# PF3D7_1029200, WD repeat-containing protein, putative in Plasmodium falciparum

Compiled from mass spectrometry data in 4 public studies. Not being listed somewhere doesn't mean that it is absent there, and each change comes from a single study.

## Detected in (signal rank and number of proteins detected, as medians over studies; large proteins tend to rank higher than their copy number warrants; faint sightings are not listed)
stage V gametocytes — no. 1400 of 2300 (1 study)
cultured cells — no. 2000 of 3900 (2 studies, 1600 to 2400)
asexual blood stage (Plasmodium falciparum with Homo sapiens) — no. 2700 of 5900 (1 study)
gametocytes — no. 2800 of 4700 (1 study)